== alr Alanine racemase in Helicobacter pylori [Q9ZKQ9] ==

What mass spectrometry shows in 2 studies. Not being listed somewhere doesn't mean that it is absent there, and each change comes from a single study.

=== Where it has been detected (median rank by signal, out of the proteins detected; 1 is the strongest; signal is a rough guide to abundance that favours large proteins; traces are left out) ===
cultured cells — #1200 of 1900 (2 studies, 750 to 1600)

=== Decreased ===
trypsin shaving vs no trypsin, 10 min, unfixed cells — shaving supernatant of live Helicobacter pylori strain J99 cells — 1.7x (n=4)
trypsin shaving vs no trypsin, 20 min, unfixed cells — shaving supernatant of live Helicobacter pylori strain J99 cells — 3.4x (n=4)
trypsin shaving vs no trypsin, 30 min, unfixed cells — shaving supernatant of live Helicobacter pylori strain J99 cells — 3.1x (n=4)
trypsin shaving vs no trypsin, 10 min, PFA-fixed cells — shaving supernatant of live Helicobacter pylori strain J99 cells — 1.6x (n=4)